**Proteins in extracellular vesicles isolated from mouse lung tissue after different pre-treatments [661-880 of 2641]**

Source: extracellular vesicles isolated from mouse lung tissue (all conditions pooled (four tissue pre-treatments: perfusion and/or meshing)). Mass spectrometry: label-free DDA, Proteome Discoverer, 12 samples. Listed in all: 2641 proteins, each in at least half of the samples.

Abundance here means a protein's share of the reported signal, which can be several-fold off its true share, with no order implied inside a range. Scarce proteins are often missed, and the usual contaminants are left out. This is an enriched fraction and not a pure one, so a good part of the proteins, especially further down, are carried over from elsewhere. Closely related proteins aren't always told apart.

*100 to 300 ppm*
Disintegrin and metalloproteinase domain-containing protein 9 (Adam9) [Q61072]: annotated in: cell membrane; 1-acyl-sn-glycerol-3-phosphate acyltransferase delta (Agpat4) [Q8K4X7]: annotated in: endoplasmic reticulum; Alpha-2-HS-glycoprotein (Ahsg) [P29699]: annotated in: secreted; Annexin A8 (Anxa8) [O35640]; ADP-ribosylation factor 4 (Arf4) [P61750]: annotated in: Golgi and membrane; V-type proton ATPase subunit S1 (Atp6ap1) [Q9R1Q9]: annotated in: endoplasmic reticulum and cytoplasmic vesicle; V-type proton ATPase subunit d 1 (Atp6v0d1) [P51863]: annotated in: membrane and lysosome; B-cell receptor-associated protein 29 (Bcap29) [Q61334]: annotated in: endoplasmic reticulum; Complement C4-B (C4b) [P01029]: annotated in: secreted and cell surface; CCN family member 2 (Ccn2) [P29268]: annotated in: secreted and extracellular space; T-complex protein 1 subunit gamma (Cct3) [P80318]: annotated in: cytoplasm.
Choline/ethanolaminephosphotransferase 1 (Cept1) [Q8BGS7]: annotated in: endoplasmic reticulum and nucleus; Cytoskeleton-associated protein 5 (Ckap5) [A2AGT5]: annotated in: cytoplasm and cytoskeleton; Chloride intracellular channel protein 6 (Clic6) [Q8BHB9]: annotated in: cytoplasm and cell membrane; Collagen alpha-1(XII) chain (Col12a1) [Q60847]: annotated in: secreted and extracellular space; Collectin-12 (Colec12) [Q8K4Q8]: annotated in: membrane; Cathepsin D (Ctsd) [P18242]: annotated in: lysosome and melanosome; Cytochrome b-245 chaperone 1 (Cybc1) [Q3TYS2]: annotated in: endoplasmic reticulum; Divergent protein kinase domain 2A (Dipk2a) [Q3USZ8]: annotated in: Golgi and cytoplasmic vesicle; Disks large homolog 1 (Dlg1) [Q811D0]: annotated in: cell membrane and basolateral cell membrane; Ergosterol biosynthetic protein 28 homolog (Erg28) [Q9ERY9]: annotated in: endoplasmic reticulum; Coagulation factor XIII A chain (F13a1) [Q8BH61]: annotated in: cytoplasm and secreted.
Glycosaminoglycan xylosylkinase (Fam20b) [Q8VCS3]: annotated in: Golgi; Protein FAM3C (Fam3c) [Q91VU0]: annotated in: secreted and cytoplasmic vesicle; IgG receptor FcRn large subunit p51 (Fcgrt) [Q61559]: annotated in: cell membrane and endosome membrane; Fibrinogen beta chain (Fgb) [Q8K0E8]: annotated in: secreted; Four and a half LIM domains protein 1 (Fhl1) [P97447]: annotated in: cytoplasm and nucleus; Peptidyl-prolyl cis-trans isomerase FKBP2 (Fkbp2) [P45878]: annotated in: endoplasmic reticulum; Peptidyl-prolyl cis-trans isomerase FKBP9 (Fkbp9) [Q9Z247]: annotated in: endoplasmic reticulum; Extracellular matrix organizing protein FRAS1 (Fras1) [Q80T14]: annotated in: cell membrane; Glycogen [starch] synthase, muscle (Gys1) [Q9Z1E4]; Heparan sulfate 2-O-sulfotransferase 1 (Hs2st1) [Q8R3H7]: annotated in: Golgi; Peroxisomal multifunctional enzyme type 2 (Hsd17b4) [P51660]: annotated in: peroxisome.
Heat shock 70 kDa protein 12B (Hspa12b) [Q9CZJ2]; Intercellular adhesion molecule 2 (Icam2) [P35330]: annotated in: membrane and cell projection; Interferon-induced transmembrane protein 3 (Ifitm3) [Q9CQW9]: annotated in: cell membrane and late endosome membrane; Immunoglobulin kappa constant (Igkc) [P01837]; Integrin alpha-7 (Itga7) [Q61738]: annotated in: membrane; Integrin beta-6 (Itgb6) [Q9Z0T9]: annotated in: cell membrane and cell junction; 3-ketodihydrosphingosine reductase (Kdsr) [Q6GV12]: annotated in: endoplasmic reticulum; Uncharacterized protein KIAA2013 (Kiaa2013) [Q91X21]: annotated in: membrane; Laminin subunit gamma-2 (Lamc2) [Q61092]: annotated in: secreted and extracellular space; Lysophospholipid acyltransferase 5 (Lpcat3) [Q91V01]: annotated in: endoplasmic reticulum; Leucine-rich repeat-containing protein 57 (Lrrc57) [Q9D1G5]: annotated in: membrane.
Mannosyl-oligosaccharide 1,2-alpha-mannosidase IA (Man1a1) [P45700]: annotated in: Golgi; Myristoylated alanine-rich C-kinase substrate (Marcks) [P26645]: annotated in: cell membrane and cytoplasm; LRP chaperone MESD (Mesd) [Q9ERE7]: annotated in: endoplasmic reticulum; Microfibrillar-associated protein 2 (Mfap2) [P55002]: annotated in: secreted and extracellular space; C-type mannose receptor 2 (Mrc2) [Q64449]: annotated in: membrane; Mitochondrial peptide methionine sulfoxide reductase (Msra) [Q9D6Y7]: annotated in: mitochondrion and cytoplasm; GTPase NRas (Nras) [P08556]: annotated in: cell membrane and Golgi; Netrin-1 (Ntn1) [O09118]: annotated in: secreted and cytoplasm; cGMP-specific 3',5'-cyclic phosphodiesterase (Pde5a) [Q8CG03]; Platelet-derived growth factor receptor alpha (Pdgfra) [P26618]: annotated in: cell membrane and cell projection; Platelet-derived growth factor receptor beta (Pdgfrb) [P05622]: annotated in: cell membrane and cytoplasmic vesicle.
Phosphoglycerate kinase 1 (Pgk1) [P09411]: annotated in: cytoplasm and cytosol; GPI-anchor transamidase component PIGS (Pigs) [Q6PD26]: annotated in: endoplasmic reticulum; 1-phosphatidylinositol 4,5-bisphosphate phosphodiesterase delta-1 (Plcd1) [Q8R3B1]; Plexin-A1 (Plxna1) [P70206]: annotated in: cell membrane; NADPH--cytochrome P450 reductase (Por) [P37040]: annotated in: endoplasmic reticulum; Palmitoyl-protein thioesterase 1 (Ppt1) [O88531]: annotated in: lysosome and secreted; Protein kinase C delta type (Prkcd) [P28867]: annotated in: cytoplasm and perinuclear region; Tyrosine-protein phosphatase non-receptor type 11 (Ptpn11) [P35235]: annotated in: cytoplasm; Ras-related protein Rab-10 (Rab10) [P61027]: annotated in: cytoplasmic vesicle membrane and Golgi; Receptor activity-modifying protein 2 (Ramp2) [Q9WUP0]: annotated in: cell membrane; Rap1 GTPase-GDP dissociation stimulator 1 (Rap1gds1) [E9Q912]: annotated in: cytoplasm and cytosol.
E3 ubiquitin-protein ligase RNF170 (Rnf170) [Q8CBG9]: annotated in: endoplasmic reticulum; Large ribosomal subunit protein uL16 (Rpl10) [Q6ZWV3]: annotated in: cytoplasm; Large ribosomal subunit protein uL11 (Rpl12) [P35979]: annotated in: cytoplasm; Large ribosomal subunit protein eL27 (Rpl27) [P61358]: annotated in: cytoplasm and cytosol; Small ribosomal subunit protein uS8 (Rps15a) [P62245]: annotated in: cytoplasm and nucleus; Small ribosomal subunit protein eS25 (Rps25) [P62852]: annotated in: cytoplasm; SEC14-like protein 2 (Sec14l2) [Q99J08]: annotated in: cytoplasm and nucleus; Translocation protein SEC63 homolog (Sec63) [Q8VHE0]: annotated in: endoplasmic reticulum; Protein sel-1 homolog 1 (Sel1l) [Q9Z2G6]: annotated in: endoplasmic reticulum; Thioredoxin reductase-like selenoprotein T (Selenot) [P62342]: annotated in: endoplasmic reticulum; Proton-coupled zinc antiporter SLC30A5 (Slc30a5) [Q8R4H9]: annotated in: Golgi and cytoplasmic vesicle.
Sodium/hydrogen exchanger 6 (Slc9a6) [A1L3P4]: annotated in: endosome membrane and recycling endosome membrane; Superoxide dismutase [Cu-Zn] (Sod1) [P08228]: annotated in: cytoplasm and nucleus; Sortilin-related receptor (Sorl1) [O88307]: annotated in: Golgi and endosome membrane; Spectrin alpha chain, erythrocytic 1 (Spta1) [P08032]: annotated in: cytoplasm and cytoskeleton; Proto-oncogene tyrosine-protein kinase Src (Src) [P05480]: annotated in: cell membrane and mitochondrion; Syntaxin-binding protein 3 (Stxbp3) [Q60770]: annotated in: cytoplasm and cytosol; Surfeit locus protein 4 (Surf4) [Q64310]: annotated in: endoplasmic reticulum and Golgi; Telomerase protein component 1 (Tep1) [P97499]: annotated in: nucleus and chromosome; Testis-expressed protein 264 homolog (Tex264) [E9Q137]: annotated in: endoplasmic reticulum and cytoplasmic vesicle; Metalloproteinase inhibitor 3 (Timp3) [P39876]: annotated in: secreted and extracellular space; Transmembrane 9 superfamily member 1 (Tm9sf1) [Q9DBU0]: annotated in: lysosome and cytoplasmic vesicle.
Tetraspanin-14 (Tspan14) [Q8QZY6]: annotated in: cell membrane; UTP--glucose-1-phosphate uridylyltransferase (Ugp2) [Q91ZJ5]: annotated in: cytoplasm; Synaptic vesicle membrane protein VAT-1 homolog (Vat1) [Q62465]: annotated in: cytoplasm and mitochondrion; Transitional endoplasmic reticulum ATPase (Vcp) [Q01853]: annotated in: cytoplasm and cytosol; Vacuolar protein sorting-associated protein 35 (Vps35) [Q9EQH3]: annotated in: cytoplasm and membrane; Protein wntless homolog (Wls) [Q6DID7]: annotated in: Golgi and cytoplasmic vesicle membrane; Protein YIPF3 (Yipf3) [Q3UDR8]: annotated in: cell membrane and Golgi.

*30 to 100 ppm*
Phospholipid-transporting ATPase ABCA1 (Abca1) [P41233]: annotated in: cell membrane and endosome; Alpha-centractin (Actr1a) [P61164]: annotated in: cytoplasm and cytoskeleton; Disintegrin and metalloproteinase domain-containing protein 17 (Adam17) [Q9Z0F8]: annotated in: cell membrane and secreted; Aldo-keto reductase family 1 member B1 (Akr1b1) [P45376]: annotated in: cytoplasm; Alpha-aminoadipic semialdehyde dehydrogenase (Aldh7a1) [Q9DBF1]: annotated in: cytoplasm and cytosol; GDP-Man:Man(3)GlcNAc(2)-PP-Dol alpha-1,2-mannosyltransferase (Alg11) [Q3TZM9]: annotated in: endoplasmic reticulum; Dolichyl-phosphate beta-glucosyltransferase (Alg5) [Q9DB25]: annotated in: endoplasmic reticulum; AP-1 complex subunit mu-1 (Ap1m1) [P35585]: annotated in: Golgi and cytoplasmic vesicle; AP-3 complex subunit mu-1 (Ap3m1) [Q9JKC8]: annotated in: Golgi and cytoplasmic vesicle membrane; Apolipoprotein B-100 (Apob) [E9Q414]: annotated in: cytoplasm and secreted; Apolipoprotein E (Apoe) [P08226]: annotated in: secreted and extracellular space; Rho GDP-dissociation inhibitor 1 (Arhgdia) [Q99PT1]: annotated in: cytoplasm; Sodium/potassium-transporting ATPase subunit beta-3 (Atp1b3) [P97370]: annotated in: apical cell membrane and basolateral cell membrane; ATP synthase F(1) complex subunit gamma, mitochondrial (Atp5f1c) [Q91VR2]: annotated in: mitochondrion; ATP synthase peripheral stalk subunit OSCP, mitochondrial (Atp5po) [Q9DB20]: annotated in: mitochondrion; V-type proton ATPase subunit C 1 (Atp6v1c1) [Q9Z1G3]: annotated in: cytoplasmic vesicle and secretory vesicle; Beta-1,4 N-acetylgalactosaminyltransferase 1 (B4galnt1) [Q09200]: annotated in: Golgi; BAR/IMD domain-containing adapter protein 2 (Baiap2) [Q8BKX1]: annotated in: cytoplasm and membrane; Brain acid soluble protein 1 (Basp1) [Q91XV3]: annotated in: cell membrane and cell projection; Protein BRICK1 (Brk1) [Q91VR8]: annotated in: cytoplasm and cytoskeleton; Complement C1r-A subcomponent (C1ra) [Q8CG16]: annotated in: secreted and cell surface; Cell adhesion molecule 1 (Cadm1) [Q8R5M8]: annotated in: cell membrane and synaptic cell membrane; Calpain small subunit 1 (Capns1) [O88456]: annotated in: cytoplasm and cell membrane; T-complex protein 1 subunit theta (Cct8) [P42932]: annotated in: cytoplasm and cytoskeleton; ADP-ribosyl cyclase/cyclic ADP-ribose hydrolase 1 (Cd38) [P56528]: annotated in: membrane.
Cofilin-1 (Cfl1) [P18760]: annotated in: nucleus and cytoplasm; Claudin domain-containing protein 1 (Cldnd1) [Q9CQX5]: annotated in: cell junction and tight junction; Chloride intracellular channel protein 1 (Clic1) [Q9Z1Q5]: annotated in: nucleus and cytoplasm; Lipid scramblase CLPTM1L (Clptm1l) [Q8BXA5]: annotated in: endoplasmic reticulum; Chemerin-like receptor 1 (Cmklr1) [P97468]: annotated in: cell membrane; Collagen alpha-1(IV) chain (Col4a1) [P02463]: annotated in: secreted and extracellular space; Collagen alpha-2(IV) chain (Col4a2) [P08122]: annotated in: secreted and extracellular space; Collagen alpha-3(IV) chain (Col4a3) [Q9QZS0]: annotated in: secreted and extracellular space; Collagen alpha-5(VI) chain (Col6a5) [A6H584]: annotated in: secreted and extracellular space; Coronin-1C (Coro1c) [Q9WUM4]: annotated in: cell membrane and cell projection; Cytochrome c oxidase subunit 6A1, mitochondrial (Cox6a1) [P43024]: annotated in: mitochondrion; Cytochrome c oxidase subunit 7A2, mitochondrial (Cox7a2) [P48771]: annotated in: mitochondrion; Carnitine O-palmitoyltransferase 1, muscle isoform (Cpt1b) [Q924X2]: annotated in: mitochondrion; Complement component receptor 1-like protein (Cr1l) [Q64735]: annotated in: membrane; Cytochrome b-245 light chain (Cyba) [Q61462]: annotated in: cell membrane; Cytochrome c1, heme protein, mitochondrial (Cyc1) [Q9D0M3]: annotated in: mitochondrion; 24-hydroxycholesterol 7-alpha-hydroxylase (Cyp39a1) [Q9JKJ9]: annotated in: endoplasmic reticulum and microsome membrane; Disco-interacting protein 2 homolog A (Dip2a) [Q8BWT5]: annotated in: cell membrane and mitochondrion; Dedicator of cytokinesis protein 1 (Dock1) [Q8BUR4]: annotated in: cytoplasm and membrane; Dedicator of cytokinesis protein 4 (Dock4) [P59764]: annotated in: cell membrane and cytoplasm; Dolichol-phosphate mannosyltransferase subunit 1 (Dpm1) [O70152]: annotated in: endoplasmic reticulum; Protein EFR3 homolog A (Efr3a) [Q8BG67]: annotated in: cell membrane and cytoplasm; Alpha-enolase (Eno1) [P17182]: annotated in: cytoplasm and cell membrane; Bis(5'-adenosyl)-triphosphatase enpp4 (Enpp4) [Q8BTJ4]: annotated in: cell membrane; Fibrinogen gamma chain (Fgg) [Q8VCM7]: annotated in: secreted.
Flavin-containing monooxygenase 5 (Fmo5) [P97872]: annotated in: microsome membrane and endoplasmic reticulum; Alpha-(1,6)-fucosyltransferase (Fut8) [Q9WTS2]: annotated in: Golgi; Growth arrest-specific protein 7 (Gas7) [Q60780]: annotated in: cytoplasm; Guanine nucleotide-binding protein G(i) subunit alpha-1 (Gnai1) [B2RSH2]: annotated in: nucleus and cytoplasm; Guanine nucleotide-binding protein subunit beta-4 (Gnb4) [P29387]; Guanine nucleotide-binding protein G(I)/G(S)/G(O) subunit gamma-2 (Gng2) [P63213]: annotated in: cell membrane; Guanylate cyclase soluble subunit beta-1 (Gucy1b1) [O54865]: annotated in: cytoplasm; Inactive hydroxysteroid dehydrogenase-like protein 1 (Hsdl1) [Q8BTX9]: annotated in: mitochondrion; Integrin alpha-L (Itgal) [P24063]: annotated in: cell membrane; Leukemia inhibitory factor receptor (Lifr) [P42703]: annotated in: cell membrane and secreted; Lecithin retinol acyltransferase (Lrat) [Q9JI60]: annotated in: endoplasmic reticulum and rough endoplasmic reticulum; Volume-regulated anion channel subunit LRRC8C (Lrrc8c) [Q8R502]: annotated in: cell membrane and endoplasmic reticulum; Lanosterol synthase (Lss) [Q8BLN5]: annotated in: endoplasmic reticulum; Leukotriene A-4 hydrolase (Lta4h) [P24527]: annotated in: cytoplasm; Alpha-mannosidase 2C1 (Man2c1) [Q91W89]: annotated in: cytoplasm; Mannose-binding protein C (Mbl2) [P41317]: annotated in: secreted; Myosin-6 (Myh6) [Q02566]: annotated in: cytoplasm and myofibril; Protein NDNF (Ndnf) [Q8C119]: annotated in: secreted; E3 ubiquitin-protein ligase NEDD4 (Nedd4) [P46935]: annotated in: cytoplasm and nucleus; Nuclear envelope integral membrane protein 1 (Nemp1) [Q6ZQE4]: annotated in: nucleus; Na(+)/H(+) exchange regulatory cofactor NHE-RF1 (Nherf1) [P70441]: annotated in: cytoplasm and apical cell membrane; NPC intracellular cholesterol transporter 2 (Npc2) [Q9Z0J0]: annotated in: secreted and endoplasmic reticulum; Ig heavy chain V region AC38 205.12 (P06330); Protein PALS1 (Pals1) [Q9JLB2]: annotated in: Golgi and cell membrane; InaD-like protein (Patj) [Q63ZW7]: annotated in: cell junction and tight junction.
Peflin (Pef1) [Q8BFY6]: annotated in: cytoplasm and endoplasmic reticulum; Membrane-associated progesterone receptor component 2 (Pgrmc2) [Q80UU9]: annotated in: membrane and nucleus; CDP-diacylglycerol--glycerol-3-phosphate 3-phosphatidyltransferase, mitochondrial (Pgs1) [Q8BHF7]: annotated in: mitochondrion; GPI-anchor transamidase component PIGU (Pigu) [Q8K358]: annotated in: endoplasmic reticulum; Multifunctional procollagen lysine hydroxylase and glycosyltransferase LH3 (Plod3) [Q9R0E1]: annotated in: rough endoplasmic reticulum and endoplasmic reticulum; Phospholipid phosphatase 3 (Plpp3) [Q99JY8]: annotated in: cell membrane and basolateral cell membrane; Purine nucleoside phosphorylase (Pnp) [P23492]: annotated in: cytoplasm; Serine/threonine-protein phosphatase 2A 65 kDa regulatory subunit A alpha isoform (Ppp2r1a) [Q76MZ3]: annotated in: cytoplasm and nucleus; Guanine nucleotide-exchange factor SEC12 (Preb) [Q9WUQ2]: annotated in: endoplasmic reticulum and nucleus; Prolyl endopeptidase (Prep) [Q9QUR6]: annotated in: cytoplasm; Prominin-1 (Prom1) [O54990]: annotated in: apical cell membrane and cell projection; Proteasome subunit beta type-10 (Psmb10) [O35955]: annotated in: cytoplasm and nucleus; 26S proteasome non-ATPase regulatory subunit 3 (Psmd3) [P14685]; Prostaglandin F2 receptor negative regulator (Ptgfrn) [Q9WV91]: annotated in: endoplasmic reticulum and Golgi; Ras-related protein Rab-35 (Rab35) [Q6PHN9]: annotated in: cell membrane and membrane; Ras-related protein Rab-8B (Rab8b) [P61028]: annotated in: cell membrane and cytoplasmic vesicle; Large ribosomal subunit protein uL3 (Rpl3) [P27659]: annotated in: nucleus and nucleolus; Large ribosomal subunit protein eL30 (Rpl30) [P62889]: annotated in: cytoplasm; Large ribosomal subunit protein uL18 (Rpl5) [P47962]: annotated in: cytoplasm and nucleus; Large ribosomal subunit protein uL2 (Rpl8) [P62918]: annotated in: cytoplasm; Large ribosomal subunit protein P2 (Rplp2) [P99027]; Acyl-CoA desaturase 1 (Scd1) [P13516]: annotated in: endoplasmic reticulum and microsome membrane; Epithelial sodium channel subunit beta (Scnn1b) [Q9WU38]: annotated in: apical cell membrane and cytoplasmic vesicle membrane; Succinate dehydrogenase [ubiquinone] iron-sulfur subunit, mitochondrial (Sdhb) [Q9CQA3]: annotated in: mitochondrion; Septin-4 (Septin4) [P28661]: annotated in: cytoplasm and cell projection.
Delta-sarcoglycan (Sgcd) [P82347]: annotated in: cell membrane and sarcolemma; Zinc transporter SLC39A7 (Slc39a7) [Q31125]: annotated in: endoplasmic reticulum and Golgi; Sodium- and chloride-dependent neutral and basic amino acid transporter B(0+) (Slc6a14) [Q9JMA9]: annotated in: membrane and apical cell membrane; Signal recognition particle receptor subunit beta (Srprb) [P47758]: annotated in: endoplasmic reticulum; Steryl-sulfatase (Sts) [P50427]: annotated in: microsome membrane and endoplasmic reticulum; Serine/threonine-protein kinase TAO3 (Taok3) [Q8BYC6]: annotated in: cytoplasm and cell membrane; Antigen peptide transporter 1 (Tap1) [P21958]: annotated in: endoplasmic reticulum; Transforming growth factor-beta-induced protein ig-h3 (Tgfbi) [P82198]: annotated in: secreted and extracellular space; Trans-Golgi network integral membrane protein 1 (Tgoln1) [Q62313]: annotated in: cell membrane and Golgi; Transmembrane emp24 domain-containing protein 3 (Tmed3) [Q78IS1]: annotated in: endoplasmic reticulum and Golgi; Protein kish-A (Tmem167a) [Q9CR64]: annotated in: Golgi; Tensin-1 (Tns1) [E9Q0S6]: annotated in: cell surface and cell junction; Torsin-1A-interacting protein 1 (Tor1aip1) [Q921T2]: annotated in: nucleus; Tubulin polymerization-promoting protein family member 3 (Tppp3) [Q9CRB6]: annotated in: cytoplasm and cytoskeleton; Tetraspanin-9 (Tspan9) [Q8BJU2]: annotated in: membrane; Protein tweety homolog 2 (Ttyh2) [Q3TH73]: annotated in: cell membrane; Golgi apparatus membrane protein TVP23 homolog B (Tvp23b) [Q9D8T4]: annotated in: membrane; Thioredoxin reductase 1, cytoplasmic (Txnrd1) [Q9JMH6]: annotated in: cytoplasm; (E3-independent) E2 ubiquitin-conjugating enzyme UBE2O (Ube2o) [Q6ZPJ3]: annotated in: cytoplasm and nucleus; Ubiquitin-like protein 3 (Ubl3) [Q9Z2M6]: annotated in: cell membrane; Uroplakin-1b (Upk1b) [Q9Z2C6]: annotated in: membrane; Uroplakin-3b (Upk3b) [Q80YF6]: annotated in: cell membrane; Vesicle-associated membrane protein 8 (Vamp8) [O70404]: annotated in: lysosome and late endosome membrane; Vacuolar protein sorting-associated protein 29 (Vps29) [Q9QZ88]: annotated in: cytoplasm and membrane; Xylosyltransferase 2 (Xylt2) [Q9EPL0]: annotated in: Golgi and secreted.